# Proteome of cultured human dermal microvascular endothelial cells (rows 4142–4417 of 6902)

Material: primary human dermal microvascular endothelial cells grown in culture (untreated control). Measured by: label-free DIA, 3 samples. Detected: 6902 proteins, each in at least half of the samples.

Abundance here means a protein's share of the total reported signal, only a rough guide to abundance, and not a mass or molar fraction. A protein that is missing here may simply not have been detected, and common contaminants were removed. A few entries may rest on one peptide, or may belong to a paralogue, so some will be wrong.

* TENT2 (Poly(A) RNA polymerase GLD2) [Q6PIY7] | 22 ppm
* ATM (Serine-protein kinase ATM) [Q13315] | 22 ppm
* PARP14 (Protein mono-ADP-ribosyltransferase PARP14) [Q460N5] | 22 ppm
* ZNF217 (Zinc finger protein 217) [O75362] | 22 ppm
* MIOS (GATOR2 complex protein MIOS) [Q9NXC5] | 22 ppm
* ALKBH6 (Probable RNA/DNA demethylase ALKBH6) [Q3KRA9] | 22 ppm
* CDCA5 (Sororin) [Q96FF9] | 22 ppm
* WDFY1 (WD repeat and FYVE domain-containing protein 1) [Q8IWB7] | 22 ppm
* FAM83H (Protein FAM83H) [Q6ZRV2] | 22 ppm
* KIF21A (Kinesin-like protein KIF21A) [Q7Z4S6] | 22 ppm
* VWA8 (von Willebrand factor A domain-containing protein 8) [A3KMH1] | 22 ppm
* MIS12 (Protein MIS12 homolog) [Q9H081] | 22 ppm
* FCHO2 (F-BAR domain only protein 2) [Q0JRZ9] | 22 ppm
* NFAT5 (Nuclear factor of activated T-cells 5) [O94916] | 22 ppm
* UBE2L6 (Ubiquitin/ISG15-conjugating enzyme E2 L6) [O14933] | 22 ppm
* NUBP2 (Cytosolic Fe-S cluster assembly factor NUBP2) [Q9Y5Y2] | 22 ppm
* TRIM11 (E3 ubiquitin-protein ligase TRIM11) [Q96F44] | 22 ppm
* NAA38 (N-alpha-acetyltransferase 38, NatC auxiliary subunit) [Q9BRA0] | 22 ppm
* TTC19 (Tetratricopeptide repeat protein 19, mitochondrial) [Q6DKK2] | 22 ppm
* PPP2R5A (Serine/threonine-protein phosphatase 2A 56 kDa regulatory subunit alpha isoform) [Q15172] | 22 ppm
* BPTF (Nucleosome-remodeling factor subunit BPTF) [Q12830] | 22 ppm
* RBBP6 (E3 ubiquitin-protein ligase RBBP6) [Q7Z6E9] | 22 ppm
* PTP4A2 (Protein tyrosine phosphatase type IVA 2) [Q12974] | 22 ppm
* MOCS2 (molybdenum cofactor synthesis 2) [ENSG00000164172] | 22 ppm
* PREPL (Prolyl endopeptidase-like) [Q4J6C6] | 22 ppm
* RBM19 (Probable RNA-binding protein 19) [Q9Y4C8] | 22 ppm
* LANCL2 (LanC-like protein 2) [Q9NS86] | 22 ppm
* CFAP298 (Cilia- and flagella-associated protein 298) [P57076] | 22 ppm
* XRN1 (5'-3' exoribonuclease 1) [Q8IZH2] | 22 ppm
* AGPAT5 (1-acyl-sn-glycerol-3-phosphate acyltransferase epsilon) [Q9NUQ2] | 22 ppm
* TBL2 (Transducin beta-like protein 2) [Q9Y4P3] | 22 ppm
* POLE (DNA polymerase epsilon catalytic subunit A) [Q07864] | 22 ppm
* NDUFB5 (NADH dehydrogenase [ubiquinone] 1 beta subcomplex subunit 5, mitochondrial) [O43674] | 22 ppm
* RAB12 (RAB12, member RAS oncogene family) [ENSG00000206418] | 22 ppm
* POGLUT1 (Protein O-glucosyltransferase 1) [Q8NBL1] | 22 ppm
* IFITM3 (Interferon-induced transmembrane protein 3) [Q01628] | 22 ppm
* NUBPL (Iron-sulfur cluster transfer protein NUBPL) [Q8TB37] | 22 ppm
* INPP5K (Inositol polyphosphate 5-phosphatase K) [Q9BT40] | 22 ppm
* PLXNA1 (Plexin-A1) [Q9UIW2] | 22 ppm
* CAMKMT (Calmodulin-lysine N-methyltransferase) [Q7Z624] | 22 ppm
* TFAP2D (Transcription factor AP-2-delta) [Q7Z6R9] | 22 ppm
* HSCB (Iron-sulfur cluster co-chaperone protein HscB) [Q8IWL3] | 22 ppm
* GLTP (Glycolipid transfer protein) [Q9NZD2] | 22 ppm
* MIA3 (Transport and Golgi organization protein 1 homolog) [Q5JRA6] | 22 ppm
* GAK (Cyclin-G-associated kinase) [O14976] | 22 ppm
* FAM98A (Protein FAM98A) [Q8NCA5] | 22 ppm
* QPRT (Nicotinate-nucleotide pyrophosphorylase [carboxylating]) [Q15274] | 22 ppm
* RTL8C (Retrotransposon Gag-like protein 8C) [A6ZKI3] | 22 ppm
* GSTM3 (Glutathione S-transferase Mu 3) [P21266] | 22 ppm
* HSF1 (Heat shock factor protein 1) [Q00613] | 22 ppm
* FMNL3 (Formin-like protein 3) [Q8IVF7] | 22 ppm
* CCDC137 (Coiled-coil domain-containing protein 137) [Q6PK04] | 22 ppm
* FAH (Fumarylacetoacetase) [P16930] | 22 ppm
* TBC1D2B (TBC1 domain family member 2B) [Q9UPU7] | 22 ppm
* SUOX (Sulfite oxidase, mitochondrial) [P51687] | 22 ppm
* PURA (Transcriptional activator protein Pur-alpha) [Q00577] | 22 ppm
* POLE4 (DNA polymerase epsilon subunit 4) [Q9NR33] | 22 ppm
* BCAM (Basal cell adhesion molecule) [P50895] | 22 ppm
* POLR3F (DNA-directed RNA polymerase III subunit RPC6) [Q9H1D9] | 22 ppm
* STAG1 (Cohesin subunit SA-1) [Q8WVM7] | 22 ppm
* CCDC106 (Coiled-coil domain-containing protein 106) [Q9BWC9] | 22 ppm
* CIRBP (Cold-inducible RNA-binding protein) [Q14011] | 22 ppm
* TANC1 (Protein TANC1) [Q9C0D5] | 22 ppm
* KLC3 (Kinesin light chain 3) [Q6P597] | 22 ppm
* CDCA3 (Cell division cycle-associated protein 3) [Q99618] | 22 ppm
* SLC9A1 (Sodium/hydrogen exchanger 1) [P19634] | 22 ppm
* MTR (Methionine synthase) [Q99707] | 22 ppm
* CGAS (Cyclic GMP-AMP synthase) [Q8N884] | 22 ppm
* MYCBP2 (E3 ubiquitin-protein ligase MYCBP2) [O75592] | 22 ppm
* SRCAP (Helicase SRCAP) [Q6ZRS2] | 22 ppm
* TRAPPC8 (Trafficking protein particle complex subunit 8) [Q9Y2L5] | 22 ppm
* AAMP (Angio-associated migratory cell protein) [Q13685] | 22 ppm
* PHRF1 (PHD and RING finger domain-containing protein 1) [Q9P1Y6] | 22 ppm
* ADGRE5 (Adhesion G protein-coupled receptor E5) [P48960] | 22 ppm
* KTI12 (Protein KTI12 homolog) [Q96EK9] | 22 ppm
* FAM168A (Protein FAM168A) [Q92567] | 22 ppm
* RAD23A (UV excision repair protein RAD23 homolog A) [P54725] | 22 ppm
* PISD (Phosphatidylserine decarboxylase proenzyme, mitochondrial) [Q9UG56] | 22 ppm
* CRELD2 (Protein disulfide isomerase CRELD2) [Q6UXH1] | 22 ppm
* MRPS30 (Large ribosomal subunit protein mL65) [Q9NP92] | 22 ppm
* FBXO3 (F-box only protein 3) [Q9UK99] | 22 ppm
* DUS2 (tRNA-dihydrouridine(20) synthase [NAD(P)+]-like) [Q9NX74] | 22 ppm
* GATD1 (Glutamine amidotransferase-like class 1 domain-containing protein 1) [Q8NB37] | 22 ppm
* PRAG1 (Inactive tyrosine-protein kinase PRAG1) [Q86YV5] | 22 ppm
* PLEKHG2 (Pleckstrin homology domain-containing family G member 2) [Q9H7P9] | 22 ppm
* MANEA (Glycoprotein endo-alpha-1,2-mannosidase) [Q5SRI9] | 21 ppm
* LMAN2L (VIP36-like protein) [Q9H0V9] | 21 ppm
* POFUT2 (GDP-fucose protein O-fucosyltransferase 2) [Q9Y2G5] | 21 ppm
* SLC35B1 (Solute carrier family 35 member B1) [P78383] | 21 ppm
* NSMCE2 (E3 SUMO-protein ligase NSE2) [Q96MF7] | 21 ppm
* ARHGEF11 (Rho guanine nucleotide exchange factor 11) [O15085] | 21 ppm
* PLA2G15 (Lysosomal phospholipase A and acyltransferase) [Q8NCC3] | 21 ppm
* FYCO1 (FYVE and coiled-coil domain-containing protein 1) [Q9BQS8] | 21 ppm
* NCOA3 (Nuclear receptor coactivator 3) [Q9Y6Q9] | 21 ppm
* ERCC1 (DNA excision repair protein ERCC-1) [P07992] | 21 ppm
* CIZ1 (Cip1-interacting zinc finger protein) [Q9ULV3] | 21 ppm
* POM121 (Nuclear envelope pore membrane protein POM 121) [Q96HA1] | 21 ppm
* SIRT1 (NAD-dependent protein deacetylase sirtuin-1) [Q96EB6] | 21 ppm
* P3H3 (Prolyl 3-hydroxylase 3) [Q8IVL6] | 21 ppm
* SMPD1 (Sphingomyelin phosphodiesterase) [P17405] | 21 ppm
* RNF25 (E3 ubiquitin-protein ligase RNF25) [Q96BH1] | 21 ppm
* PTPN9 (Tyrosine-protein phosphatase non-receptor type 9) [P43378] | 21 ppm
* STXBP2 (Syntaxin-binding protein 2) [Q15833] | 21 ppm
* TRAF2 (TNF receptor-associated factor 2) [Q12933] | 21 ppm
* RINT1 (RAD50-interacting protein 1) [Q6NUQ1] | 21 ppm
* XPO6 (Exportin-6) [Q96QU8] | 21 ppm
* VPS36 (Vacuolar protein-sorting-associated protein 36) [Q86VN1] | 21 ppm
* SLFN5 (Schlafen family member 5) [Q08AF3] | 21 ppm
* ATG4B (Cysteine protease ATG4B) [Q9Y4P1] | 21 ppm
* CHID1 (Chitinase domain-containing protein 1) [Q9BWS9] | 21 ppm
* NCOR2 (Nuclear receptor corepressor 2) [Q9Y618] | 21 ppm
* TUSC3 (Dolichyl-diphosphooligosaccharide--protein glycosyltransferase subunit TUSC3) [Q13454] | 21 ppm
* TTI2 (TELO2-interacting protein 2) [Q6NXR4] | 21 ppm
* QSOX2 (Sulfhydryl oxidase 2) [Q6ZRP7] | 21 ppm
* PSMB10 (Proteasome subunit beta type-10) [P40306] | 21 ppm
* ADD1 (Alpha-adducin) [P35611] | 21 ppm
* UBP1 (Upstream-binding protein 1) [Q9NZI7] | 21 ppm
* ZNG1B (Zinc-regulated GTPase metalloprotein activator 1B) [Q8IUF1] | 21 ppm
* MAP3K20 (Mitogen-activated protein kinase kinase kinase 20) [Q9NYL2] | 21 ppm
* MTHFR (Methylenetetrahydrofolate reductase (NADPH)) [P42898] | 21 ppm
* SLC25A33 (Solute carrier family 25 member 33) [Q9BSK2] | 21 ppm
* RCOR3 (REST corepressor 3) [Q9P2K3] | 21 ppm
* TMEM41B (Transmembrane protein 41B) [Q5BJD5] | 21 ppm
* NOM1 (Nucleolar MIF4G domain-containing protein 1) [Q5C9Z4] | 21 ppm
* GFM2 (Ribosome-releasing factor 2, mitochondrial) [Q969S9] | 21 ppm
* TST (Thiosulfate sulfurtransferase) [Q16762] | 21 ppm
* FAM234B (Protein FAM234B) [A2RU67] | 21 ppm
* CCDC12 (Coiled-coil domain-containing protein 12) [Q8WUD4] | 21 ppm
* VRK1 (Serine/threonine-protein kinase VRK1) [Q99986] | 21 ppm
* ERCC3 (General transcription and DNA repair factor IIH helicase/translocase subunit XPB) [P19447] | 21 ppm
* CHD1 (Chromodomain-helicase-DNA-binding protein 1) [O14646] | 21 ppm
* WDR62 (WD repeat-containing protein 62) [O43379] | 21 ppm
* CTDSPL2 (CTD small phosphatase-like protein 2) [Q05D32] | 21 ppm
* SRGAP3 (SLIT-ROBO Rho GTPase-activating protein 3) [O43295] | 21 ppm
* PRPF39 (Pre-mRNA-processing factor 39) [Q86UA1] | 21 ppm
* DGKZ (Diacylglycerol kinase zeta) [Q13574] | 21 ppm
* UGT8 (2-hydroxyacylsphingosine 1-beta-galactosyltransferase) [Q16880] | 21 ppm
* OSBPL11 (Oxysterol-binding protein-related protein 11) [Q9BXB4] | 21 ppm
* ALG13 (UDP-N-acetylglucosamine transferase subunit ALG13) [Q9NP73] | 21 ppm
* RBM7 (RNA-binding protein 7) [Q9Y580] | 21 ppm
* EFNA1 (Ephrin-A1) [P20827] | 21 ppm
* MARCHF5 (E3 ubiquitin-protein ligase MARCHF5) [Q9NX47] | 21 ppm
* MIEN1 (Migration and invasion enhancer 1) [Q9BRT3] | 21 ppm
* SDHD (Succinate dehydrogenase [ubiquinone] cytochrome b small subunit, mitochondrial) [O14521] | 21 ppm
* CDIPT (CDP-diacylglycerol--inositol 3-phosphatidyltransferase) [O14735] | 21 ppm
* STX17 (Syntaxin-17) [P56962] | 21 ppm
* DERL2 (Derlin-2) [Q9GZP9] | 21 ppm
* DAXX (Death domain-associated protein 6) [Q9UER7] | 21 ppm
* MAOA (Amine oxidase [flavin-containing] A) [P21397] | 21 ppm
* TBC1D22A (TBC1 domain family member 22A) [Q8WUA7] | 21 ppm
* DYSF (Dysferlin) [O75923] | 21 ppm
* LMCD1 (LIM and cysteine-rich domains protein 1) [Q9NZU5] | 21 ppm
* LMBR1 (Limb region 1 protein homolog) [Q8WVP7] | 21 ppm
* HAUS1 (HAUS augmin-like complex subunit 1) [Q96CS2] | 21 ppm
* PHKG2 (Phosphorylase b kinase gamma catalytic chain, liver/testis isoform) [P15735] | 21 ppm
* PCBD2 (Pterin-4-alpha-carbinolamine dehydratase 2) [Q9H0N5] | 21 ppm
* BUD23 (18S rRNA (guanine-N(7))-methyltransferase) [O43709] | 21 ppm
* PRKCI (Protein kinase C iota type) [P41743] | 21 ppm
* GSDME (Gasdermin-E) [O60443] | 21 ppm
* NUF2 (Kinetochore protein Nuf2) [Q9BZD4] | 21 ppm
* IRF2BP1 (Interferon regulatory factor 2-binding protein 1) [Q8IU81] | 21 ppm
* PIK3R2 (Phosphatidylinositol 3-kinase regulatory subunit beta) [O00459] | 21 ppm
* SCAMP2 (Secretory carrier-associated membrane protein 2) [O15127] | 21 ppm
* GGA1 (ADP-ribosylation factor-binding protein GGA1) [Q9UJY5] | 21 ppm
* LRRC8C (Volume-regulated anion channel subunit LRRC8C) [Q8TDW0] | 21 ppm
* ZCCHC9 (Zinc finger CCHC domain-containing protein 9) [Q8N567] | 21 ppm
* MRPS35 (Small ribosomal subunit protein mS35) [P82673] | 21 ppm
* GRAMD1A (Protein Aster-A) [Q96CP6] | 21 ppm
* ERF (ETS domain-containing transcription factor ERF) [P50548] | 21 ppm
* MED21 (Mediator of RNA polymerase II transcription subunit 21) [Q13503] | 21 ppm
* UNC13B (Protein unc-13 homolog B) [O14795] | 21 ppm
* TRIML2 (Probable E3 ubiquitin-protein ligase TRIML2) [Q8N7C3] | 21 ppm
* GCDH (Glutaryl-CoA dehydrogenase, mitochondrial) [Q92947] | 21 ppm
* SYVN1 (E3 ubiquitin-protein ligase synoviolin) [Q86TM6] | 21 ppm
* MOCOS (Molybdenum cofactor sulfurase) [Q96EN8] | 21 ppm
* CDK16 (Cyclin-dependent kinase 16) [Q00536] | 21 ppm
* ANKRD28 (Serine/threonine-protein phosphatase 6 regulatory ankyrin repeat subunit A) [O15084] | 21 ppm
* MKLN1 (Muskelin) [Q9UL63] | 21 ppm
* ARMC1 (Armadillo repeat-containing protein 1) [Q9NVT9] | 21 ppm
* UBAP1 (Ubiquitin-associated protein 1) [Q9NZ09] | 21 ppm
* QTRT2 (Queuine tRNA-ribosyltransferase accessory subunit 2) [Q9H974] | 21 ppm
* PI4KA (Phosphatidylinositol 4-kinase alpha) [P42356] | 21 ppm
* FAM241A (Uncharacterized protein FAM241A) [Q8N8J7] | 21 ppm
* SELENOK (Selenoprotein K) [Q9Y6D0] | 21 ppm
* KCTD12 (BTB/POZ domain-containing protein KCTD12) [Q96CX2] | 21 ppm
* CAPN7 (Calpain-7) [Q9Y6W3] | 21 ppm
* CHMP2B (Charged multivesicular body protein 2b) [Q9UQN3] | 21 ppm
* SCRN3 (Secernin-3) [Q0VDG4] | 21 ppm
* TOPBP1 (DNA topoisomerase 2-binding protein 1) [Q92547] | 21 ppm
* HIP1R (Huntingtin-interacting protein 1-related protein) [O75146] | 21 ppm
* WDR45 (WD repeat domain phosphoinositide-interacting protein 4) [Q9Y484] | 21 ppm
* EXOSC3 (Exosome complex component RRP40) [Q9NQT5] | 21 ppm
* PHIP (PH-interacting protein) [Q8WWQ0] | 21 ppm
* ZFYVE19 (Abscission/NoCut checkpoint regulator) [Q96K21] | 21 ppm
* HYI (Putative hydroxypyruvate isomerase) [Q5T013] | 21 ppm
* ARPIN-AP3S2 (ARPIN-AP3S2 readthrough) [ENSG00000250021] | 21 ppm
* TERF2 (Telomeric repeat-binding factor 2) [Q15554] | 21 ppm
* MON1B (Vacuolar fusion protein MON1 homolog B) [Q7L1V2] | 21 ppm
* OSBPL5 (Oxysterol-binding protein-related protein 5) [Q9H0X9] | 21 ppm
* MED12 (Mediator of RNA polymerase II transcription subunit 12) [Q93074] | 21 ppm
* JMJD1C (Probable JmjC domain-containing histone demethylation protein 2C) [Q15652] | 21 ppm
* CARS2 (Probable cysteine--tRNA ligase, mitochondrial) [Q9HA77] | 21 ppm
* ANAPC2 (Anaphase-promoting complex subunit 2) [Q9UJX6] | 21 ppm
* MTFR1L (Mitochondrial fission regulator 1-like) [Q9H019] | 21 ppm
* ACADSB (Short/branched chain specific acyl-CoA dehydrogenase, mitochondrial) [P45954] | 21 ppm
* MAD1L1 (Mitotic spindle assembly checkpoint protein MAD1) [Q9Y6D9] | 21 ppm
* KNTC1 (Kinetochore-associated protein 1) [P50748] | 21 ppm
* ENDOD1 (Endonuclease domain-containing 1 protein) [O94919] | 21 ppm
* SEC11C (Signal peptidase complex catalytic subunit SEC11C) [Q9BY50] | 21 ppm
* B3GLCT (Beta-1,3-glucosyltransferase) [Q6Y288] | 21 ppm
* CERT1 (Ceramide transfer protein) [Q9Y5P4] | 21 ppm
* HERC2 (E3 ubiquitin-protein ligase HERC2) [O95714] | 20 ppm
* SMG1 (Serine/threonine-protein kinase SMG1) [Q96Q15] | 20 ppm
* ATP13A1 (Endoplasmic reticulum transmembrane helix translocase) [Q9HD20] | 20 ppm
* LSM7 (U6 snRNA-associated Sm-like protein LSm7) [Q9UK45] | 20 ppm
* AGTRAP (Type-1 angiotensin II receptor-associated protein) [Q6RW13] | 20 ppm
* GCC2 (GRIP and coiled-coil domain-containing protein 2) [Q8IWJ2] | 20 ppm
* TTC5 (Tetratricopeptide repeat protein 5) [Q8N0Z6] | 20 ppm
* PPIL2 (RING-type E3 ubiquitin-protein ligase PPIL2) [Q13356] | 20 ppm
* SMG7 (Nonsense-mediated mRNA decay factor SMG7) [Q92540] | 20 ppm
* CLDND1 (Claudin domain-containing protein 1) [Q9NY35] | 20 ppm
* TIMELESS (Protein timeless homolog) [Q9UNS1] | 20 ppm
* WAPL (Wings apart-like protein homolog) [Q7Z5K2] | 20 ppm
* BLOC1S1 (Biogenesis of lysosome-related organelles complex 1 subunit 1) [P78537] | 20 ppm
* RNF113A (E3 ubiquitin-protein ligase RNF113A) [O15541] | 20 ppm
* POMP (Proteasome maturation protein) [Q9Y244] | 20 ppm
* CDC40 (Pre-mRNA-processing factor 17) [O60508] | 20 ppm
* INTS6 (Integrator complex subunit 6) [Q9UL03] | 20 ppm
* MAN1B1 (Endoplasmic reticulum mannosyl-oligosaccharide 1,2-alpha-mannosidase) [Q9UKM7] | 20 ppm
* EXT2 (Exostosin-2) [Q93063] | 20 ppm
* PARP2 (Poly [ADP-ribose] polymerase 2) [Q9UGN5] | 20 ppm
* BTN2A1 (Butyrophilin subfamily 2 member A1) [Q7KYR7] | 20 ppm
* SLC35C1 (GDP-fucose transporter 1) [Q96A29] | 20 ppm
* DEGS1 (Sphingolipid delta(4)-desaturase DES1) [O15121] | 20 ppm
* FKBP15 (FK506-binding protein 15) [Q5T1M5] | 20 ppm
* PPIG (Peptidyl-prolyl cis-trans isomerase G) [Q13427] | 20 ppm
* MEF2D (Myocyte-specific enhancer factor 2D) [Q14814] | 20 ppm
* METTL15 (12S rRNA N(4)-cytidine methyltransferase METTL15) [A6NJ78] | 20 ppm
* RETREG3 (Reticulophagy regulator 3) [Q86VR2] | 20 ppm
* TNFRSF10B (Tumor necrosis factor receptor superfamily member 10B) [O14763] | 20 ppm
* POT1 (Protection of telomeres protein 1) [Q9NUX5] | 20 ppm
* MYD88 (Myeloid differentiation primary response protein MyD88) [Q99836] | 20 ppm
* AP5Z1 (AP-5 complex subunit zeta-1) [O43299] | 20 ppm
* SUN1 (SUN domain-containing protein 1) [O94901] | 20 ppm
* SUZ12 (Polycomb protein SUZ12) [Q15022] | 20 ppm
* SAP130 (Histone deacetylase complex subunit SAP130) [Q9H0E3] | 20 ppm
* CHMP6 (Charged multivesicular body protein 6) [Q96FZ7] | 20 ppm
* VCPIP1 (Deubiquitinating protein VCPIP1) [Q96JH7] | 20 ppm
* RBX1 (E3 ubiquitin-protein ligase RBX1) [P62877] | 20 ppm
* ERG28 (Ergosterol biosynthetic protein 28 homolog) [Q9UKR5] | 20 ppm
* MICOS13 (MICOS complex subunit MIC13) [Q5XKP0] | 20 ppm
* RRM2B (Ribonucleoside-diphosphate reductase subunit M2 B) [Q7LG56] | 20 ppm
* GINS4 (DNA replication complex GINS protein SLD5) [Q9BRT9] | 20 ppm
* CWC27 (Spliceosome-associated protein CWC27 homolog) [Q6UX04] | 20 ppm
* AKT2 (RAC-beta serine/threonine-protein kinase) [P31751] | 20 ppm
* APBB1 (Amyloid beta precursor protein binding family B member 1) [O00213] | 20 ppm
* RPS6KB2 (Ribosomal protein S6 kinase beta-2) [Q9UBS0] | 20 ppm
* USP22 (Ubiquitin carboxyl-terminal hydrolase 22) [Q9UPT9] | 20 ppm
* GRB7 (Growth factor receptor-bound protein 7) [Q14451] | 20 ppm
* SPATS2L (SPATS2-like protein) [Q9NUQ6] | 20 ppm
* ZFP36L2 (mRNA decay activator protein ZFP36L2) [P47974] | 20 ppm
* WDR89 (WD repeat-containing protein 89) [Q96FK6] | 20 ppm
* KIDINS220 (Kinase D-interacting substrate of 220 kDa) [Q9ULH0] | 20 ppm
* MINK1 (Misshapen-like kinase 1) [Q8N4C8] | 20 ppm
* DCAKD (Dephospho-CoA kinase domain-containing protein) [Q8WVC6] | 20 ppm
* CLPB (Mitochondrial disaggregase) [Q9H078] | 20 ppm
* STX3 (Syntaxin-3) [Q13277] | 20 ppm
* GOLPH3L (Golgi phosphoprotein 3-like) [Q9H4A5] | 20 ppm
* BCAT1 (Branched-chain-amino-acid aminotransferase, cytosolic) [P54687] | 20 ppm
* BCAS3 (BCAS3 microtubule associated cell migration factor) [Q9H6U6] | 20 ppm
* TMEM106B (Transmembrane protein 106B) [Q9NUM4] | 20 ppm
* NEK9 (Serine/threonine-protein kinase Nek9) [Q8TD19] | 20 ppm
* RBM15B (Putative RNA-binding protein 15B) [Q8NDT2] | 20 ppm
* RIN1 (Ras and Rab interactor 1) [Q13671] | 20 ppm
* ARHGEF5 (Rho guanine nucleotide exchange factor 5) [Q12774] | 20 ppm
* SATB2 (DNA-binding protein SATB2) [Q9UPW6] | 20 ppm